Atp8a2 (Phospholipid-transporting ATPase) in Rattus norvegicus [D4A3X6]

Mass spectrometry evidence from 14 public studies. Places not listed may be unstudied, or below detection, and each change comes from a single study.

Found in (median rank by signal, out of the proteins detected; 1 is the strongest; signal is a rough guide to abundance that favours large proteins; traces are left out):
• neurointermediate lobe of pituitary; no. 1200 of 7400 (2 studies, 860 to 1500)
• spinal cord; no. 1900 of 6700 (2 studies, 50 to 3700)
• frontal cortex; no. 2000 of 6700 (1 study)
• trigeminal ganglion; no. 1900 of 4800 (1 study)
• hippocampus; no. 2600 of 8000 (3 studies, 2200 to 4000)
• medial prefrontal cortex; no. 2100 of 4500 (1 study)
• medial amygdala; no. 2800 of 4500 (1 study)
• nucleus accumbens; no. 3600 of 5900 (2 studies, 3100 to 4100)
• cerebellar white matter; no. 3300 of 4900 (1 study)

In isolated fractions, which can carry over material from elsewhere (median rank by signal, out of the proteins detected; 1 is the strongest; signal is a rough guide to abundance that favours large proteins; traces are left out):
• frontal cortex, synaptosomes; no. 1600 of 6700 (1 study)

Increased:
• cryoapplication spinal cord injury site vs intact (15 h), in spinal cord of adult Sprague-Dawley rats: 1.7-fold (n=2)

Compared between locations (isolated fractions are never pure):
• synaptic vesicle fraction vs synaptosome fraction, in Rattus norvegicus brain: 11-fold higher (n=3)